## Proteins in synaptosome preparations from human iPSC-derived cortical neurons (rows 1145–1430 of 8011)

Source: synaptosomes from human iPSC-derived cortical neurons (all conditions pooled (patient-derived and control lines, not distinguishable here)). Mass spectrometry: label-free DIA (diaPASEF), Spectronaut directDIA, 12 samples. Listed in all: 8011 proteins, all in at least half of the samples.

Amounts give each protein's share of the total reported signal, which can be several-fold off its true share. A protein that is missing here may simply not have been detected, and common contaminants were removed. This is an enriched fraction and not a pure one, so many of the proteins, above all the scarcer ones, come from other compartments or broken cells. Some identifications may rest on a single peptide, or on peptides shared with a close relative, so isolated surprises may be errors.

Elongation factor Ts, mitochondrial (TSFM) [P43897]; 0.018%
Lipoamide acyltransferase component of branched-chain alpha-keto acid dehydrogenase complex, mitochondrial (DBT) [P11182]; 0.018%
Membrane-associated guanylate kinase, WW and PDZ domain-containing protein 1 (MAGI1) [Q96QZ7]; 0.018%
Small ubiquitin-related modifier 2 (SUMO2) [P61956]; 0.018%
Plexin-A2 (PLXNA2) [O75051]; 0.018%
Dolichyl-diphosphooligosaccharide--protein glycosyltransferase 48 kDa subunit (DDOST) [P39656]; 0.018%
Proteasome subunit beta type-6 (PSMB6) [P28072]; 0.018%
AP-4 complex accessory subunit RUSC2 (RUSC2) [Q8N2Y8]; 0.018%, found in 10 of 12
Protein PRRC2C (PRRC2C) [Q9Y520]; 0.017%
Huntingtin-interacting protein 1-related protein (HIP1R) [O75146]; 0.017%
GTP-binding protein Rheb (RHEB) [Q15382]; 0.017%
UPF0598 protein C8orf82 (C8orf82) [Q6P1X6]; 0.017%
Actin-related protein 10 (ACTR10) [Q9NZ32]; 0.017%
F-box/LRR-repeat protein 16 (FBXL16) [Q8N461]; 0.017%
C-terminal-binding protein 2 (CTBP2) [P56545]; 0.017%
Phosphoglycerate mutase 1 (PGAM1) [P18669]; 0.017%
YTH domain-containing family protein 2 (YTHDF2) [Q9Y5A9]; 0.017%
Thioredoxin (TXN) [P10599]; 0.017%
DDB1- and CUL4-associated factor 10 (DCAF10) [Q5QP82]; 0.017%
Cytochrome b-c1 complex subunit 7 (UQCRB) [P14927]; 0.017%
Small nuclear ribonucleoprotein Sm D2 (SNRPD2) [P62316]; 0.017%
Heme-binding protein 1 (HEBP1) [Q9NRV9]; 0.017%
Glycogen phosphorylase, brain form (PYGB) [P11216]; 0.017%
Secretory carrier-associated membrane protein 1 (SCAMP1) [O15126]; 0.017%
Translocon-associated protein subunit gamma (SSR3) [Q9UNL2]; 0.017%
Serine/threonine-protein phosphatase PGAM5, mitochondrial (PGAM5) [Q96HS1]; 0.017%
Bcl-2-like protein 13 (BCL2L13) [Q9BXK5]; 0.017%
Ras-related protein Rab-1A (RAB1A) [P62820]; 0.017%
Immunoglobulin-binding protein 1 (IGBP1) [P78318]; 0.017%
UBX domain-containing protein 4 (UBXN4) [Q92575]; 0.017%
ADP-ribosylation factor GTPase-activating protein 2 (ARFGAP2) [Q8N6H7]; 0.017%
Serrate RNA effector molecule homolog (SRRT) [Q9BXP5]; 0.017%
Actin-related protein 2/3 complex subunit 2 (ARPC2) [O15144]; 0.017%
CREB-regulated transcription coactivator 1 (CRTC1) [Q6UUV9]; 0.017%
Early endosome antigen 1 (EEA1) [Q15075]; 0.017%
Thioredoxin domain-containing protein 5 (TXNDC5) [Q8NBS9]; 0.017%
Cytochrome c oxidase assembly factor 3 homolog, mitochondrial (COA3) [Q9Y2R0]; 0.017%, found in 11 of 12
NADH dehydrogenase [ubiquinone] 1 beta subcomplex subunit 1 (NDUFB1) [O75438]; 0.017%, found in 10 of 12
Mitochondrial transcription rescue factor 1 (MTRES1) [Q9P0P8]; 0.017%
Protein enabled homolog (ENAH) [Q8N8S7]; 0.017%
Pleckstrin homology domain-containing family O member 1 (PLEKHO1) [Q53GL0]; 0.017%
Integrin alpha-6 (ITGA6) [P23229]; 0.017%
3-hydroxyisobutyrate dehydrogenase, mitochondrial (HIBADH) [P31937]; 0.017%
Basigin (BSG) [P35613]; 0.017%
14 kDa phosphohistidine phosphatase (PHPT1) [Q9NRX4]; 0.017%
POTE ankyrin domain family member F (POTEF) [A5A3E0]; 0.017%
Serine/threonine-protein phosphatase PP1-gamma catalytic subunit (PPP1CC) [P36873]; 0.017%
ADP-ribosylation factor 6 (ARF6) [P62330]; 0.017%
SUMO-activating enzyme subunit 2 (UBA2) [Q9UBT2]; 0.017%
Paralemmin-1 (PALM) [O75781]; 0.017%
AH receptor-interacting protein (AIP) [O00170]; 0.017%
Exportin-2 (CSE1L) [P55060]; 0.017%
Adipocyte plasma membrane-associated protein (APMAP) [Q9HDC9]; 0.017%
Formin-binding protein 1-like (FNBP1L) [Q5T0N5]; 0.017%
Actin-binding protein WASF1 (WASF1) [Q92558]; 0.017%
Signal peptidase complex subunit 1 (SPCS1) [Q9Y6A9]; 0.017%, found in 10 of 12
Vitamin K epoxide reductase complex subunit 1 (VKORC1) [Q9BQB6]; 0.017%
Echinoderm microtubule-associated protein-like 4 (EML4) [Q9HC35]; 0.017%
Ras-related protein Rab-10 (RAB10) [P61026]; 0.017%
PC4 and SFRS1-interacting protein (PSIP1) [O75475]; 0.017%
Dual specificity mitogen-activated protein kinase kinase 6 (MAP2K6) [P52564]; 0.017%
Vesicle-trafficking protein SEC22b (SEC22B) [O75396]; 0.017%
Plexin-B2 (PLXNB2) [O15031]; 0.017%
Calpain-1 catalytic subunit (CAPN1) [P07384]; 0.017%
Phosphatidylinositol 5-phosphate 4-kinase type-2 beta (PIP4K2B) [P78356]; 0.017%
SIAL_T4455; 0.017%
Synaptosomal-associated protein 29 (SNAP29) [O95721]; 0.017%
Haloacid dehalogenase-like hydrolase domain-containing protein 2 (HDHD2) [Q9H0R4]; 0.017%
Glutamine--tRNA ligase (QARS1) [P47897]; 0.017%
Opioid-binding protein/cell adhesion molecule (OPCML) [Q14982]; 0.017%
Eukaryotic translation initiation factor 3 subunit E (EIF3E) [P60228]; 0.017%
Tumor protein D54 (TPD52L2) [O43399]; 0.017%
DDRGK domain-containing protein 1 (DDRGK1) [Q96HY6]; 0.017%
Large ribosomal subunit protein eL8 (RPL7A) [P62424]; 0.017%
E3 ubiquitin-protein ligase UBR4 (UBR4) [Q5T4S7]; 0.017%
Selenoprotein H (SELENOH) [Q8IZQ5]; 0.017%
26S proteasome non-ATPase regulatory subunit 1 (PSMD1) [Q99460]; 0.017%
Neuronal growth regulator 1 (NEGR1) [Q7Z3B1]; 0.017%
Calcium/calmodulin-dependent protein kinase type II subunit beta (CAMK2B) [Q13554]; 0.017%
Dephospho-CoA kinase domain-containing protein (DCAKD) [Q8WVC6]; 0.017%
Serine/threonine-protein phosphatase 2A 56 kDa regulatory subunit gamma isoform (PPP2R5C) [Q13362]; 0.017%
Proteasome subunit alpha type-3 (PSMA3) [P25788]; 0.017%
Protein phosphatase 1A (PPM1A) [P35813]; 0.016%
Interleukin-17 receptor A (IL17RA) [Q96F46]; 0.016%, found in 10 of 12
Probable ATP-dependent RNA helicase DDX41 (DDX41) [Q9UJV9]; 0.016%
Myelin expression factor 2 (MYEF2) [Q9P2K5]; 0.016%
UTP--glucose-1-phosphate uridylyltransferase (UGP2) [Q16851]; 0.016%
Phosphatase and actin regulator 4 (PHACTR4) [Q8IZ21]; 0.016%
Small ribosomal subunit protein uS4 (RPS9) [P46781]; 0.016%
Chloride intracellular channel protein 4 (CLIC4) [Q9Y696]; 0.016%
SWI/SNF complex subunit SMARCC1 (SMARCC1) [Q92922]; 0.016%
Lysophosphatidylcholine acyltransferase 1 (LPCAT1) [Q8NF37]; 0.016%
Mitochondrial-processing peptidase subunit beta (PMPCB) [O75439]; 0.016%
NADH-cytochrome b5 reductase 1 (CYB5R1) [Q9UHQ9]; 0.016%
Nuclear receptor-binding protein (NRBP1) [Q9UHY1]; 0.016%
AP-1 complex subunit mu-1 (AP1M1) [Q9BXS5]; 0.016%
Fatty acid-binding protein 5 (FABP5) [Q01469]; 0.016%
Phosphoserine phosphatase (PSPH) [P78330]; 0.016%
Ras GTPase-activating-like protein IQGAP1 (IQGAP1) [P46940]; 0.016%
Transportin-2 (TNPO2) [O14787]; 0.016%
Retinol dehydrogenase 11 (RDH11) [Q8TC12]; 0.016%
Thiol S-methyltransferase TMT1A (TMT1A) [Q9H8H3]; 0.016%
Dipeptidyl peptidase 3 (DPP3) [Q9NY33]; 0.016%
Ribonucleoside-diphosphate reductase large subunit (RRM1) [P23921]; 0.016%
Calcium/calmodulin-dependent protein kinase type 1D (CAMK1D) [Q8IU85]; 0.016%
Serine/threonine-protein phosphatase PP1-alpha catalytic subunit (PPP1CA) [P62136]; 0.016%
Actin-related protein 2/3 complex subunit 5 (ARPC5) [O15511]; 0.016%
Myotubularin-related protein 13 (SBF2) [Q86WG5]; 0.016%
NAD kinase 2, mitochondrial (NADK2) [Q4G0N4]; 0.016%
Large ribosomal subunit protein eL28 (RPL28) [P46779]; 0.016%
116 kDa U5 small nuclear ribonucleoprotein component (EFTUD2) [Q15029]; 0.016%
Phosphoribosyl pyrophosphate synthase-associated protein 2 (PRPSAP2) [O60256]; 0.016%
Enhancer of mRNA-decapping protein 4 (EDC4) [Q6P2E9]; 0.016%
Disks large-associated protein 4 (DLGAP4) [Q9Y2H0]; 0.016%
G-protein coupled receptor 26 (GPR26) [Q8NDV2]; 0.016%, found in 8 of 12
[F-actin]-monooxygenase MICAL3 (MICAL3) [Q7RTP6]; 0.016%
Plasma membrane calcium-transporting ATPase 3 (ATP2B3) [Q16720]; 0.016%
Dynamin-1-like protein (DNM1L) [O00429]; 0.016%
Splicing factor 3B subunit 1 (SF3B1) [O75533]; 0.016%
26S proteasome regulatory subunit 10B (PSMC6) [P62333]; 0.016%
ADP-ribosylation factor 5 (ARF5) [P84085]; 0.016%
NAD-dependent protein deacylase sirtuin-5, mitochondrial (SIRT5) [Q9NXA8]; 0.016%
Protein FAM162A (FAM162A) [Q96A26]; 0.016%
Rab GTPase-activating protein 1 (RABGAP1) [Q9Y3P9]; 0.016%
Chromobox protein homolog 3 (CBX3) [Q13185]; 0.016%
Midasin (MDN1) [Q9NU22]; 0.016%
Zinc finger protein 532 (ZNF532) [Q9HCE3]; 0.016%, found in 9 of 12
1-phosphatidylinositol 4,5-bisphosphate phosphodiesterase gamma-1 (PLCG1) [P19174]; 0.016%
Glycogen debranching enzyme (AGL) [P35573]; 0.016%
UBX domain-containing protein 6 (UBXN6) [Q9BZV1]; 0.016%
Synaptobrevin homolog YKT6 (YKT6) [O15498]; 0.016%
NADH dehydrogenase [ubiquinone] iron-sulfur protein 2, mitochondrial (NDUFS2) [O75306]; 0.016%
Dedicator of cytokinesis protein 7 (DOCK7) [Q96N67]; 0.016%
Proteasome subunit beta type-2 (PSMB2) [P49721]; 0.016%
CCR4-NOT transcription complex subunit 1 (CNOT1) [A5YKK6]; 0.016%
COX assembly mitochondrial protein homolog (CMC1) [Q7Z7K0]; 0.016%
Protein NDRG2 (NDRG2) [Q9UN36]; 0.016%
Calcium load-activated calcium channel (TMCO1) [Q9UM00]; 0.016%
Tubby protein homolog (TUB) [P50607]; 0.016%
Ras-related protein Rab-22A (RAB22A) [Q9UL26]; 0.016%
Neural cell adhesion molecule 2 (NCAM2) [O15394]; 0.016%
C-Jun-amino-terminal kinase-interacting protein 3 (MAPK8IP3) [Q9UPT6]; 0.016%
Protein phosphatase methylesterase 1 (PPME1) [Q9Y570]; 0.016%
Coatomer subunit delta (ARCN1) [P48444]; 0.016%
Cytosol aminopeptidase (LAP3) [P28838]; 0.016%
Sorting nexin-2 (SNX2) [O60749]; 0.016%
Threonine--tRNA ligase 1, cytoplasmic (TARS1) [P26639]; 0.016%
Glutamine amidotransferase-like class 1 domain-containing protein 1 (GATD1) [Q8NB37]; 0.016%
Lysosomal alpha-mannosidase (MAN2B1) [O00754]; 0.016%
Kelch repeat and BTB domain-containing protein 3 (KBTBD3) [Q8NAB2]; 0.015%, found in 11 of 12
Peptidyl-prolyl cis-trans isomerase-like 1 (PPIL1) [Q9Y3C6]; 0.015%
Mitochondrial fission 1 protein (FIS1) [Q9Y3D6]; 0.015%
Signal recognition particle receptor subunit beta (SRPRB) [Q9Y5M8]; 0.015%
Nuclear transport factor 2 (NUTF2) [P61970]; 0.015%
Mesencephalic astrocyte-derived neurotrophic factor (MANF) [P55145]; 0.015%
Protein FAM171A2 (FAM171A2) [A8MVW0]; 0.015%
WD repeat-containing protein 37 (WDR37) [Q9Y2I8]; 0.015%
Polypyrimidine tract-binding protein 3 (PTBP3) [O95758]; 0.015%
Protein FAM3C (FAM3C) [Q92520]; 0.015%
Rho GDP-dissociation inhibitor 1 (ARHGDIA) [P52565]; 0.015%
Ribosome maturation protein SBDS (SBDS) [Q9Y3A5]; 0.015%
U2 small nuclear ribonucleoprotein B'' (SNRPB2) [P08579]; 0.015%
Pre-mRNA-processing factor 19 (PRPF19) [Q9UMS4]; 0.015%
Small ribosomal subunit protein eS17 (RPS17) [P08708]; 0.015%
Large ribosomal subunit protein uL5 (RPL11) [P62913]; 0.015%
Mitochondrial import receptor subunit TOM40B (TOMM40L) [Q969M1]; 0.015%, found in 10 of 12
Sorting nexin-5 (SNX5) [Q9Y5X3]; 0.015%
Thrombospondin type-1 domain-containing protein 7A (THSD7A) [Q9UPZ6]; 0.015%
E3 ubiquitin-protein ligase Praja-1 (PJA1) [Q8NG27]; 0.015%
26S proteasome non-ATPase regulatory subunit 4 (PSMD4) [P55036]; 0.015%
Tyrosine-protein phosphatase non-receptor type 1 (PTPN1) [P18031]; 0.015%
Isoleucine--tRNA ligase, mitochondrial (IARS2) [Q9NSE4]; 0.015%
ATP synthase peripheral stalk subunit d, mitochondrial (ATP5PD) [O75947]; 0.015%
Transgelin-2 (TAGLN2) [P37802]; 0.015%
Small nuclear ribonucleoprotein Sm D3 (SNRPD3) [P62318]; 0.015%
Large ribosomal subunit protein eL22 (RPL22) [P35268]; 0.015%
Vacuolar protein sorting-associated protein 26B (VPS26B) [Q4G0F5]; 0.015%
Polyadenylate-binding protein-interacting protein 1 (PAIP1) [Q9H074]; 0.015%
U2 snRNP-associated SURP motif-containing protein (U2SURP) [O15042]; 0.015%
Transmembrane emp24 domain-containing protein 7 (TMED7) [Q9Y3B3]; 0.015%
Uroporphyrinogen decarboxylase (UROD) [P06132]; 0.015%
Glutathione reductase, mitochondrial (GSR) [P00390]; 0.015%
Serine--tRNA ligase, mitochondrial (SARS2) [Q9NP81]; 0.015%
High mobility group protein HMGI-C (HMGA2) [P52926]; 0.015%
Host cell factor 1 (HCFC1) [P51610]; 0.015%
WD repeat-containing protein 44 (WDR44) [Q5JSH3]; 0.015%
N-alpha-acetyltransferase 50 (NAA50) [Q9GZZ1]; 0.015%
E3 ubiquitin-protein ligase CHIP (STUB1) [Q9UNE7]; 0.015%
U5 small nuclear ribonucleoprotein 200 kDa helicase (SNRNP200) [O75643]; 0.015%
Platelet-activating factor acetylhydrolase IB subunit alpha2 (PAFAH1B2) [P68402]; 0.015%, found in 11 of 12
Ubiquitin carboxyl-terminal hydrolase isozyme L5 (UCHL5) [Q9Y5K5]; 0.015%
Squalene synthase (FDFT1) [P37268]; 0.015%
Neurofilament medium polypeptide (NEFM) [P07197]; 0.015%
Small ribosomal subunit protein mS22 (MRPS22) [P82650]; 0.015%
Large ribosomal subunit protein uL6 (RPL9) [P32969]; 0.015%
DnaJ homolog subfamily B member 11 (DNAJB11) [Q9UBS4]; 0.015%
Phosphoribosylformylglycinamidine synthase (PFAS) [O15067]; 0.015%
Coactosin-like protein (COTL1) [Q14019]; 0.015%
Ribosomal protein uL24-like (RPL26L1) [Q9UNX3]; 0.015%, found in 10 of 12
Exosome complex component MTR3 (EXOSC6) [Q5RKV6]; 0.015%
Exocyst complex component 3 (EXOC3) [O60645]; 0.015%
Chromatin target of PRMT1 protein (CHTOP) [Q9Y3Y2]; 0.015%
CCR4-NOT transcription complex subunit 3 (CNOT3) [O75175]; 0.015%
DnaJ homolog subfamily A member 3, mitochondrial (DNAJA3) [Q96EY1]; 0.015%
Importin subunit alpha-7 (KPNA6) [O60684]; 0.015%
TATA-binding protein-associated factor 2N (TAF15) [Q92804]; 0.015%
NEDD8-conjugating enzyme Ubc12 (UBE2M) [P61081]; 0.015%
Calpain small subunit 1 (CAPNS1) [P04632]; 0.015%
V-type proton ATPase subunit E 1 (ATP6V1E1) [P36543]; 0.015%
Transcription factor A, mitochondrial (TFAM) [Q00059]; 0.015%
Translationally-controlled tumor protein (TPT1) [P13693]; 0.015%
Dystroglycan 1 (DAG1) [Q14118]; 0.015%
Cytoplasmic FMR1-interacting protein 1 (CYFIP1) [Q7L576]; 0.015%
Cullin-4B (CUL4B) [Q13620]; 0.015%
Protocadherin gamma-A12 (PCDHGA12) [O60330]; 0.015%
Nuclear protein localization protein 4 homolog (NPLOC4) [Q8TAT6]; 0.015%
BOS complex subunit NOMO3 (NOMO3/NOMO2) [P69849]; 0.015%
Glutamine amidotransferase-like class 1 domain-containing protein 3, mitochondrial (GATD3) [P0DPI2]; 0.015%
Coiled-coil domain-containing protein 6 (CCDC6) [Q16204]; 0.015%
Actin-related protein 2/3 complex subunit 1A (ARPC1A) [Q92747]; 0.015%
RNA-splicing ligase RtcB homolog (RTCB) [Q9Y3I0]; 0.015%
Cytochrome c oxidase subunit 7A2, mitochondrial (COX7A2) [P14406]; 0.015%, found in 11 of 12
Synaptic vesicle membrane protein VAT-1 homolog-like (VAT1L) [Q9HCJ6]; 0.015%
Glucocorticoid-induced transcript 1 protein (GLCCI1) [Q86VQ1]; 0.015%
Tropomodulin-3 (TMOD3) [Q9NYL9]; 0.015%
Secretory carrier-associated membrane protein 5 (SCAMP5) [Q8TAC9]; 0.015%
Acyl-coenzyme A thioesterase 13 (ACOT13) [Q9NPJ3]; 0.015%
Pecanex-like protein 4 (PCNX4) [Q63HM2]; 0.015%, found in 10 of 12
Dynamin-2 (DNM2) [P50570]; 0.015%
Ubiquinol-cytochrome c reductase complex assembly factor 2 (UQCC2) [Q9BRT2]; 0.015%
Mitogen-activated protein kinase 10 (MAPK10) [P53779]; 0.015%
Phosphatidylinositol-3-phosphatase SAC1 (SACM1L) [Q9NTJ5]; 0.015%
Triosephosphate isomerase (TPI1) [P60174]; 0.015%
Transmembrane emp24 domain-containing protein 4 (TMED4) [Q7Z7H5]; 0.015%
tRNA N6-adenosine threonylcarbamoyltransferase (OSGEP) [Q9NPF4]; 0.015%
Eukaryotic peptide chain release factor subunit 1 (ETF1) [P62495]; 0.015%
NADH dehydrogenase [ubiquinone] iron-sulfur protein 7, mitochondrial (NDUFS7) [O75251]; 0.015%
PDZ and LIM domain protein 1 (PDLIM1) [O00151]; 0.015%
Mitochondrial import receptor subunit TOM22 homolog (TOMM22) [Q9NS69]; 0.015%
Proenkephalin-A (PENK) [P01210]; 0.015%, found in 8 of 12
Regulation of nuclear pre-mRNA domain-containing protein 1B (RPRD1B) [Q9NQG5]; 0.015%
Small ribosomal subunit protein bS16m (MRPS16) [Q9Y3D3]; 0.015%, found in 11 of 12
Protein LSM14 homolog A (LSM14A) [Q8ND56]; 0.015%
Transcription factor p65 (RELA) [Q04206]; 0.015%
Ubiquitin-fold modifier-conjugating enzyme 1 (UFC1) [Q9Y3C8]; 0.015%
Ribose-phosphate pyrophosphokinase 1 (PRPS1) [P60891]; 0.015%
ATP-dependent RNA helicase SUPV3L1, mitochondrial (SUPV3L1) [Q8IYB8]; 0.015%
Prefoldin subunit 2 (PFDN2) [Q9UHV9]; 0.015%
Outer mitochondrial transmembrane helix translocase (ATAD1) [Q8NBU5]; 0.014%
Protein transport protein Sec23B (SEC23B) [Q15437]; 0.014%
Mitochondrial antiviral-signaling protein (MAVS) [Q7Z434]; 0.014%
Protein SET (SET) [Q01105]; 0.014%
Enolase-phosphatase E1 (ENOPH1) [Q9UHY7]; 0.014%
Aspartyl aminopeptidase (DNPEP) [Q9ULA0]; 0.014%
Signal recognition particle 19 kDa protein (SRP19) [P09132]; 0.014%
ATP synthase F(1) complex subunit gamma, mitochondrial (ATP5F1C) [P36542]; 0.014%
Transcription elongation factor A protein 1 (TCEA1) [P23193]; 0.014%
Heat shock 70 kDa protein 4L (HSPA4L) [O95757]; 0.014%
Muscleblind-like protein 2 (MBNL2) [Q5VZF2]; 0.014%
Dipeptidyl peptidase 2 (DPP7) [Q9UHL4]; 0.014%
Metaxin-2 (MTX2) [O75431]; 0.014%
NudC domain-containing protein 2 (NUDCD2) [Q8WVJ2]; 0.014%
Huntingtin-interacting protein 1 (HIP1) [O00291]; 0.014%
Grancalcin (GCA) [P28676]; 0.014%
Coatomer subunit gamma-2 (COPG2) [Q9UBF2]; 0.014%
Septin-5 (SEPTIN5) [Q99719]; 0.014%
Striatin-4 (STRN4) [Q9NRL3]; 0.014%
Serine protease HTRA2, mitochondrial (HTRA2) [O43464]; 0.014%
Msx2-interacting protein (SPEN) [Q96T58]; 0.014%
Splicing factor 3A subunit 1 (SF3A1) [Q15459]; 0.014%
Heterogeneous nuclear ribonucleoprotein F (HNRNPF) [P52597]; 0.014%
Unconventional myosin-XVIIIa (MYO18A) [Q92614]; 0.014%
Adhesion G protein-coupled receptor B2 (ADGRB2) [O60241]; 0.014%
Heterogeneous nuclear ribonucleoprotein H2 (HNRNPH2) [P55795]; 0.014%
Dihydrofolate reductase (DHFR) [P00374]; 0.014%, found in 11 of 12
Phenylalanine--tRNA ligase beta subunit (FARSB) [Q9NSD9]; 0.014%
Actin-like protein 6B (ACTL6B) [O94805]; 0.014%
Adenylyl cyclase-associated protein 2 (CAP2) [P40123]; 0.014%
Multiple inositol polyphosphate phosphatase 1 (MINPP1) [Q9UNW1]; 0.014%
Phosphatidate cytidylyltransferase 2 (CDS2) [O95674]; 0.014%
Lipid droplet-associated hydrolase (LDAH) [Q9H6V9]; 0.014%
WAS/WASL-interacting protein family member 2 (WIPF2) [Q8TF74]; 0.014%
Type 1 phosphatidylinositol 4,5-bisphosphate 4-phosphatase (PIP4P1) [Q86T03]; 0.014%
Monocarboxylate transporter 1 (SLC16A1) [P53985]; 0.014%
Probable phospholipid-transporting ATPase IIA (ATP9A) [O75110]; 0.014%
Platelet-activating factor acetylhydrolase IB subunit alpha1 (PAFAH1B3) [Q15102]; 0.014%